Protein content of early ring-stage Plasmodium falciparum 3D7 parasites from human red blood cell cultures (1 to 218 of 2618)

In the asexual blood cycle of Plasmodium falciparum, the ring stage is the young parasite that forms shortly after a merozoite invades a red blood cell. Synchronised 3D7 cultures were harvested at this stage, and the parasites were separated from red cell cytoplasm by saponin lysis before analysis by data-independent acquisition mass spectrometry. Because ring-stage parasites are small, these preparations retain a good deal of host red cell material.

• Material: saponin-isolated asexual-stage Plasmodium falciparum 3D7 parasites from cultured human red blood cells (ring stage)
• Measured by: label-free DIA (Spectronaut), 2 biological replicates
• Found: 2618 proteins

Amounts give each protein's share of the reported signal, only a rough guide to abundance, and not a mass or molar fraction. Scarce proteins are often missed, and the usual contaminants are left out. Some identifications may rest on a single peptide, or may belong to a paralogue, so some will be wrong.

Rank	Gene	Protein	Matched species	Abundance (%)
1	SLC4A1	Band 3 anion transport protein	Homo sapiens	8.8
2	PF3D7_0320900	histone H2A.Z	Plasmodium falciparum	2.2
3	PF3D7_0322000	peptidyl-prolyl cis-trans isomerase	Plasmodium falciparum	2
4	PF3D7_1105100	histone H2B	Plasmodium falciparum	1.9
5	PF3D7_1462800	glyceraldehyde-3-phosphate dehydrogenase	Plasmodium falciparum	1.9
6	SLC2A1	Solute carrier family 2, facilitated glucose transporter member 1	Homo sapiens	1.9
7	PF3D7_1357000	elongation factor 1-alpha	Plasmodium falciparum	1.9
8	PF3D7_0617800	histone H2A	Plasmodium falciparum	1.8
9	SPTB	Spectrin beta chain, erythrocytic	Homo sapiens	1.7
10	PF3D7_0814200	DNA/RNA-binding protein Alba 1	Plasmodium falciparum	1.5
11	PF3D7_1324900	L-lactate dehydrogenase	Plasmodium falciparum	1.4
12	PF3D7_0818900	heat shock protein 70	Plasmodium falciparum	1.4
13	PF3D7_1105000	histone H4	Plasmodium falciparum	1.2
14	PF3D7_1343000	phosphoethanolamine N-methyltransferase	Plasmodium falciparum	1
15	PF3D7_0714000	histone H2B variant	Plasmodium falciparum	0.91
16	ANK2	Ankyrin-2	Homo sapiens	0.9
17	PF3D7_1203700	nucleosome assembly protein	Plasmodium falciparum	0.88
18	PF3D7_0930300	merozoite surface protein 1	Plasmodium falciparum	0.84
19	SPTA1	Spectrin alpha chain, erythrocytic 1	Homo sapiens	0.71
20	EPB41	Protein 4.1	Homo sapiens	0.68
21	PF3D7_1352500	thioredoxin-related protein, putative	Plasmodium falciparum	0.67
22	PF3D7_0610400	histone H3	Plasmodium falciparum	0.62
23	ACTB	Actin, cytoplasmic 1	Homo sapiens	0.61
24	PF3D7_0608800	ornithine aminotransferase	Plasmodium falciparum	0.58
25	ANK1	Ankyrin-1	Homo sapiens	0.57
26	PF3D7_0917900	heat shock protein 70	Plasmodium falciparum	0.56
27	PF3D7_1444800	fructose-bisphosphate aldolase	Plasmodium falciparum	0.54
28	PF3D7_0826700	receptor for activated c kinase	Plasmodium falciparum	0.54
29	PF3D7_1015900	enolase	Plasmodium falciparum	0.51
30	ENO1	Alpha-enolase	Homo sapiens	0.51
31	PF3D7_0422400	40S ribosomal protein S19	Plasmodium falciparum	0.48
32	PF3D7_1407900	plasmepsin I	Plasmodium falciparum	0.47
33	PRDX2	Peroxiredoxin-2	Homo sapiens	0.47
34	PF3D7_0827900	protein disulfide isomerase	Plasmodium falciparum	0.45
35	PF3D7_1120100	phosphoglycerate mutase, putative	Plasmodium falciparum	0.45
36	PF3D7_1309800	conserved protein, unknown function	Plasmodium falciparum	0.44
37	EPB42	Protein 4.2	Homo sapiens	0.44
38	PF3D7_0619400	cell division cycle protein 48 homologue, putative	Plasmodium falciparum	0.43
39	PF3D7_0922500	phosphoglycerate kinase	Plasmodium falciparum	0.43
40	PF3D7_0919000	nucleosome assembly protein	Plasmodium falciparum	0.42
41	PF3D7_1438900	thioredoxin peroxidase 1	Plasmodium falciparum	0.41
42	PF3D7_0922200	S-adenosylmethionine synthetase	Plasmodium falciparum	0.4
43	PF3D7_1222300	endoplasmin, putative	Plasmodium falciparum	0.38
44	PF3D7_0708400	heat shock protein 90	Plasmodium falciparum	0.38
45	PF3D7_1466100	protein phosphatase containing kelch-like domains	Plasmodium falciparum	0.36
46	PF3D7_0932200	profilin	Plasmodium falciparum	0.36
47	RAN	GTP-binding nuclear protein Ran	Homo sapiens	0.36
48	PF3D7_1450500	conserved Plasmodium protein, unknown function	Plasmodium falciparum	0.36
49	PF3D7_1012400	hypoxanthine-guanine phosphoribosyltransferase	Plasmodium falciparum	0.36
50	PF3D7_0102200	ring-infected erythrocyte surface antigen	Plasmodium falciparum	0.35
51	PF3D7_0501500	rhoptry-associated protein 3	Plasmodium falciparum	0.35
52	PF3D7_0626800	pyruvate kinase	Plasmodium falciparum	0.34
53	PF3D7_1105400	40S ribosomal protein S4, putative	Plasmodium falciparum	0.34
54	PF3D7_1126200	40S ribosomal protein S18, putative	Plasmodium falciparum	0.33
55	GAPDH	Glyceraldehyde-3-phosphate dehydrogenase	Homo sapiens	0.32
56	PF3D7_1027300	peroxiredoxin	Plasmodium falciparum	0.32
57	PF3D7_1311800	M1-family alanyl aminopeptidase	Plasmodium falciparum	0.32
58	PF3D7_1465300	ribonuclease Z, putative	Plasmodium falciparum	0.31
59	STOM	Stomatin	Homo sapiens	0.31
60	UBB	Polyubiquitin-B	Homo sapiens	0.31
61	PF3D7_1451100	elongation factor 2	Plasmodium falciparum	0.31
62	PF3D7_1029600	adenosine deaminase	Plasmodium falciparum	0.3
63	LDLRAD4	Low-density lipoprotein receptor class A domain-containing protein 4	Homo sapiens	0.3
64	PF3D7_1347500	DNA/RNA-binding protein Alba 4	Plasmodium falciparum	0.3
65	PF3D7_1148000	serine/threonine protein kinase, putative	Plasmodium falciparum	0.29
66	PF3D7_1416500	NADP-specific glutamate dehydrogenase	Plasmodium falciparum	0.28
67	PF3D7_1008700	tubulin beta chain	Plasmodium falciparum	0.28
68	PF3D7_1117700	GTP-binding nuclear protein RAN/TC4	Plasmodium falciparum	0.27
69	PF3D7_1211800	polyubiquitin	Plasmodium falciparum	0.26
70	PF3D7_0918000	glideosome-associated protein 50	Plasmodium falciparum	0.24
71	PF3D7_0929400	high molecular weight rhoptry protein 2	Plasmodium falciparum	0.24
72	PF3D7_1223100	cAMP-dependent protein kinase regulatory subunit	Plasmodium falciparum	0.24
73	HSPA8	Heat shock cognate 71 kDa protein	Homo sapiens	0.24
74	PF3D7_1427900	leucine-rich repeat protein	Plasmodium falciparum	0.23
75	PF3D7_0507100	60S ribosomal protein L4	Plasmodium falciparum	0.22
76	YWHAE	14-3-3 protein epsilon	Homo sapiens	0.22
77	PF3D7_0831700	heat shock protein 70	Plasmodium falciparum	0.22
78	PF3D7_1246200	actin I	Plasmodium falciparum	0.21
79	PF3D7_0915400	ATP-dependent 6-phosphofructokinase	Plasmodium falciparum	0.21
80	PF3D7_1144000	40S ribosomal protein S21	Plasmodium falciparum	0.21
81	PF3D7_1461300	40S ribosomal protein S28e, putative	Plasmodium falciparum	0.2
82	BLVRB	Flavin reductase (NADPH)	Homo sapiens	0.2
83	CCT3	T-complex protein 1 subunit gamma	Homo sapiens	0.2
84	PF3D7_1208100	conserved Plasmodium protein, unknown function	Plasmodium falciparum	0.2
85	RHCE/RHD	Blood group Rh(CE) polypeptide	Homo sapiens	0.2
86	HSP90AB1	Heat shock protein HSP 90-beta	Homo sapiens	0.2
87	PF3D7_1142500	60S ribosomal protein L28	Plasmodium falciparum	0.2
88	RAP1A	Ras-related protein Rap-1A	Homo sapiens	0.2
89	PF3D7_1408100	plasmepsin III	Plasmodium falciparum	0.19
90	PF3D7_0719700	40S ribosomal protein S10, putative	Plasmodium falciparum	0.19
91	PF3D7_1410400	rhoptry-associated protein 1	Plasmodium falciparum	0.19
92	PF3D7_0627500	protein DJ-1	Plasmodium falciparum	0.19
93	DKFZp686J1372	Epididymis luminal protein 189	Homo sapiens	0.19
94	PF3D7_0813900	40S ribosomal protein S16, putative	Plasmodium falciparum	0.18
95	PF3D7_1108600	endoplasmic reticulum-resident calcium binding protein	Plasmodium falciparum	0.18
96	PF3D7_1358800	40S ribosomal protein S15	Plasmodium falciparum	0.18
97	PF3D7_0108000	proteasome subunit beta type-3, putative	Plasmodium falciparum	0.18
98	PF3D7_1414300	60S ribosomal protein L10, putative	Plasmodium falciparum	0.18
99	PF3D7_1006200	DNA/RNA-binding protein Alba 3	Plasmodium falciparum	0.17
100	PF3D7_0624000	hexokinase	Plasmodium falciparum	0.17
101	PF3D7_1204300	eukaryotic translation initiation factor 5A	Plasmodium falciparum	0.17
102	PF3D7_1447000	40S ribosomal protein S5	Plasmodium falciparum	0.17
103	PF3D7_0511800	inositol-3-phosphate synthase	Plasmodium falciparum	0.17
104	PF3D7_1439900	triosephosphate isomerase	Plasmodium falciparum	0.16
105	PF3D7_1407800	plasmepsin IV	Plasmodium falciparum	0.16
106	PF3D7_0520000	40S ribosomal protein S9, putative	Plasmodium falciparum	0.16
107	DMTN	Dematin	Homo sapiens	0.16
108	PF3D7_1010300	succinate dehydrogenase subunit 4, putative	Plasmodium falciparum	0.16
109	PF3D7_0501600	rhoptry-associated protein 2	Plasmodium falciparum	0.16
110	PF3D7_1026800	40S ribosomal protein S2	Plasmodium falciparum	0.15
111	RAB10	Ras-related protein Rab-10	Homo sapiens	0.15
112	PF3D7_1006800	single-strand telomeric DNA-binding protein GBP2, putative	Plasmodium falciparum	0.15
113	PF3D7_0322900	40S ribosomal protein S3A, putative	Plasmodium falciparum	0.15
114	PF3D7_1033400	haloacid dehalogenase-like hydrolase	Plasmodium falciparum	0.15
115	PF3D7_0524000	karyopherin beta	Plasmodium falciparum	0.15
116	ADD1	Alpha-adducin	Homo sapiens	0.15
117	PF3D7_1474800	proteasome subunit alpha type-1, putative	Plasmodium falciparum	0.15
118	PF3D7_1001500	early transcribed membrane protein 10.1	Plasmodium falciparum	0.14
119	PF3D7_1011800	PRE-binding protein	Plasmodium falciparum	0.14
120	PF3D7_0416800	small GTP-binding protein sar1	Plasmodium falciparum	0.14
121	CDC42	Cell division control protein 42 homolog	Homo sapiens	0.14
122	PF3D7_1344200	heat shock protein 110, putative	Plasmodium falciparum	0.14
123	SELENBP1	Methanethiol oxidase	Homo sapiens	0.13
124	PF3D7_0708800	heat shock protein 110	Plasmodium falciparum	0.13
125	CAND1	Cullin-associated NEDD8-dissociated protein 1	Homo sapiens	0.13
126	PF3D7_0817900	high mobility group protein B2	Plasmodium falciparum	0.13
127	FBXO7	F-box only protein 7	Homo sapiens	0.13
128	PF3D7_1132800	aquaglyceroporin	Plasmodium falciparum	0.13
129	PF3D7_1325100	phosphoribosylpyrophosphate synthetase	Plasmodium falciparum	0.13
130	PF3D7_0513300	purine nucleoside phosphorylase	Plasmodium falciparum	0.13
131	PF3D7_0209800	ATP-dependent RNA helicase UAP56	Plasmodium falciparum	0.13
132	PF3D7_1457300	MA3 domain-containing protein, putative	Plasmodium falciparum	0.12
133	PF3D7_0517000	60S ribosomal protein L12, putative	Plasmodium falciparum	0.12
134	PF3D7_1338300	elongation factor 1-gamma, putative	Plasmodium falciparum	0.12
135	PF3D7_1115600	peptidyl-prolyl cis-trans isomerase	Plasmodium falciparum	0.12
136	PF3D7_0916700	RNA-binding protein musashi, putative	Plasmodium falciparum	0.12
137	PF3D7_1124600	ethanolamine kinase	Plasmodium falciparum	0.12
138	PF3D7_1351700	inner membrane complex protein 1f, putative	Plasmodium falciparum	0.12
139	PF3D7_1468700	eukaryotic initiation factor 4A	Plasmodium falciparum	0.12
140	PF3D7_0823200	RNA-binding protein, putative	Plasmodium falciparum	0.12
141	PF3D7_1441200	60S ribosomal protein L1, putative	Plasmodium falciparum	0.12
142	PF3D7_0316800	40S ribosomal protein S15A, putative	Plasmodium falciparum	0.12
143	PF3D7_1020900	ADP-ribosylation factor	Plasmodium falciparum	0.12
144	TMOD1	Tropomodulin-1	Homo sapiens	0.12
145	PF3D7_1361800	glideosome-associated connector	Plasmodium falciparum	0.12
146	PF3D7_1104400	thioredoxin-like mero protein	Plasmodium falciparum	0.11
147	PF3D7_1252100	rhoptry neck protein 3	Plasmodium falciparum	0.11
148	CAPN1	Calpain-1 catalytic subunit	Homo sapiens	0.11
149	PF3D7_0211200	ras-related protein Rab-5A	Plasmodium falciparum	0.11
150	PF3D7_1424100	60S ribosomal protein L5, putative	Plasmodium falciparum	0.11
151	PF3D7_0217500	calcium-dependent protein kinase 1	Plasmodium falciparum	0.11
152	PF3D7_1361900	proliferating cell nuclear antigen 1	Plasmodium falciparum	0.11
153	GGACT	Gamma-glutamylaminecyclotransferase	Homo sapiens	0.1
154	SLC29A1	Equilibrative nucleoside transporter 1	Homo sapiens	0.1
155	PF3D7_0913200	elongation factor 1-beta	Plasmodium falciparum	0.1
156	PF3D7_1471100	exported protein 2	Plasmodium falciparum	0.1
157	PF3D7_1408600	40S ribosomal protein S8e, putative	Plasmodium falciparum	0.1
158	PF3D7_1353900	proteasome subunit alpha type-7, putative	Plasmodium falciparum	0.1
159	PF3D7_0523000	multidrug resistance protein 1	Plasmodium falciparum	0.1
160	PF3D7_1368300	conserved Plasmodium protein, unknown function	Plasmodium falciparum	0.1
161	PF3D7_1116800	heat shock protein 101	Plasmodium falciparum	0.1
162	ADD2	Beta-adducin	Homo sapiens	0.1
163	PF3D7_1105800	conserved Apicomplexan protein, unknown function	Plasmodium falciparum	0.1
164	MPP1	55 kDa erythrocyte membrane protein	Homo sapiens	0.099
165	SHOC2	Leucine-rich repeat protein SHOC-2	Homo sapiens	0.098
166	PF3D7_1446200	M17 leucyl aminopeptidase	Plasmodium falciparum	0.097
167	PF3D7_1426100	transcription factor BTF3, putative	Plasmodium falciparum	0.095
168	PF3D7_1242700	40S ribosomal protein S17, putative	Plasmodium falciparum	0.095
169	PF3D7_0220000	liver stage antigen 3	Plasmodium falciparum	0.095
170	PF3D7_1311900	V-type proton ATPase catalytic subunit A	Plasmodium falciparum	0.094
171	PF3D7_1453700	HSP90 co-chaperone p23	Plasmodium falciparum	0.093
172	PF3D7_1341200	60S ribosomal protein L18, putative	Plasmodium falciparum	0.092
173	PF3D7_0306300	glutaredoxin 1	Plasmodium falciparum	0.092
174	PF3D7_0511000	translationally-controlled tumor protein homolog	Plasmodium falciparum	0.092
175	RAB1B	Ras-related protein Rab-1B	Homo sapiens	0.092
176	PF3D7_0104200	StAR-related lipid transfer protein	Plasmodium falciparum	0.092
177	PF3D7_0905400	high molecular weight rhoptry protein 3	Plasmodium falciparum	0.09
178	PF3D7_1408000	plasmepsin II	Plasmodium falciparum	0.09
179	PF3D7_0517300	serine/arginine-rich splicing factor 1	Plasmodium falciparum	0.09
180	PF3D7_1108400	casein kinase 2, alpha subunit	Plasmodium falciparum	0.089
181	PF3D7_1224300	polyadenylate-binding protein 1, putative	Plasmodium falciparum	0.088
182	PF3D7_1320900	RNA-binding protein, putative	Plasmodium falciparum	0.088
183	PF3D7_1034900	methionine--tRNA ligase	Plasmodium falciparum	0.087
184	PF3D7_0727400	proteasome subunit alpha type-5, putative	Plasmodium falciparum	0.087
185	PF3D7_1457200	thioredoxin 1	Plasmodium falciparum	0.085
186	PF3D7_1123900	13 kDa ribonucleoprotein-associated protein, putative	Plasmodium falciparum	0.085
187	PF3D7_0515700	glideosome-associated protein 40, putative	Plasmodium falciparum	0.085
188	PF3D7_1149200	ring-infected erythrocyte surface antigen	Plasmodium falciparum	0.085
189	PF3D7_1126000	threonine--tRNA ligase	Plasmodium falciparum	0.084
190	PF3D7_1351400	60S ribosomal protein L17, putative	Plasmodium falciparum	0.083
191	PF3D7_0516200	40S ribosomal protein S11	Plasmodium falciparum	0.083
192	RHAG	Ammonium transporter Rh type A	Homo sapiens	0.083
193	PF3D7_1019400	60S ribosomal protein L30e, putative	Plasmodium falciparum	0.082
194	PF3D7_0934800	cAMP-dependent protein kinase catalytic subunit	Plasmodium falciparum	0.082
195	PF3D7_1127100	deoxyuridine 5'-triphosphate nucleotidohydrolase	Plasmodium falciparum	0.082
196	PF3D7_0935800	cytoadherence linked asexual protein 9	Plasmodium falciparum	0.081
197	PF3D7_0722400	Obg-like ATPase 1, putative	Plasmodium falciparum	0.081
198	PF3D7_0709700	prodrug activation and resistance esterase	Plasmodium falciparum	0.081
199	PF3D7_0807900	tyrosine--tRNA ligase	Plasmodium falciparum	0.081
200	PF3D7_1129100	parasitophorous vacuolar protein 1	Plasmodium falciparum	0.08
201	ARF3/ARF1	ADP-ribosylation factor 3	Homo sapiens	0.08
202	PF3D7_1134000	heat shock protein 70	Plasmodium falciparum	0.079
203	PF3D7_0717700	serine--tRNA ligase, putative	Plasmodium falciparum	0.078
204	RAB7A	Ras-related protein Rab-7a	Homo sapiens	0.078
205	PF3D7_0319600	elongation factor 1-delta, putative	Plasmodium falciparum	0.077
206	PF3D7_0302900	exportin-1, putative	Plasmodium falciparum	0.077
207	PF3D7_1129000	spermidine synthase	Plasmodium falciparum	0.077
208	PF3D7_1238800	acyl-CoA synthetase	Plasmodium falciparum	0.077
209	PF3D7_0618300	60S ribosomal protein L27a, putative	Plasmodium falciparum	0.077
210	PF3D7_1465900	40S ribosomal protein S3	Plasmodium falciparum	0.076
211	PF3D7_1428300	proliferation-associated protein 2g4, putative	Plasmodium falciparum	0.074
212	PF3D7_1130400	26S protease regulatory subunit 6A, putative	Plasmodium falciparum	0.073
213	PF3D7_0716800	eukaryotic translation initiation factor 3 subunit I, putative	Plasmodium falciparum	0.073
214	PF3D7_1350100	lysine--tRNA ligase	Plasmodium falciparum	0.072
215	PF3D7_1317800	40S ribosomal protein S19	Plasmodium falciparum	0.072
216	PF3D7_1349200	glutamate--tRNA ligase, putative	Plasmodium falciparum	0.072
217	PF3D7_0406100	V-type proton ATPase subunit B	Plasmodium falciparum	0.071
218	PF3D7_0307100	40S ribosomal protein S12, putative	Plasmodium falciparum	0.071

The erythrocyte anion exchanger band 3 heads the list, and other red cell membrane skeleton proteins such as spectrins, ankyrins and protein 4.1 rank highly, showing how much host membrane stays with saponin-treated ring-stage material. Among parasite proteins, histones, glycolytic enzymes such as glyceraldehyde-3-phosphate dehydrogenase, lactate dehydrogenase, aldolase and enolase, and chaperones of the HSP70 and HSP90 families are prominent. Merozoite surface protein 1 and plasmepsin I are also detected among the more abundant proteins.